Amino-acid acetyltransferase (argA), Bordetella pertussis

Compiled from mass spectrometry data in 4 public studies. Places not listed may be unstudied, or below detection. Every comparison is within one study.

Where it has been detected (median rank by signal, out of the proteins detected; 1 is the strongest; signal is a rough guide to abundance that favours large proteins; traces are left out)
- cultured cells | #930 of 1500 (3 studies, 460 to 1000)

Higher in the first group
- iron-depleted vs iron-replete medium, hfq mutant — Bordetella pertussis Tohama I cultured in Steiner-Scholte medium — 2x (n=4)

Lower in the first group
- hfq deletion vs wild type, both in iron-replete medium — Bordetella pertussis Tohama I cultured in Steiner-Scholte medium — 4.8x (n=4)
- iron-depleted vs iron-replete medium, wild type — Bordetella pertussis Tohama I cultured in Steiner-Scholte medium — 3.7x (n=4)